PMLL – Uncharacterized protein, Gallus gallus [A0A1L1RZK6]

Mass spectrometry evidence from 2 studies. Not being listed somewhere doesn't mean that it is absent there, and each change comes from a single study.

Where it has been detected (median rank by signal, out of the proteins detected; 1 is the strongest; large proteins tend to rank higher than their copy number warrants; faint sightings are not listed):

  liver	#3400 of 5300 (1 study)

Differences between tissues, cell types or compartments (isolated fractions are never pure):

  migrasomes (collagen) vs cell body — Gallus gallus embryo cells — 1.8-fold lower (n=3)
  migrasomes (trypsin) vs cell body — Gallus gallus embryo cells — 1.8-fold lower (n=2)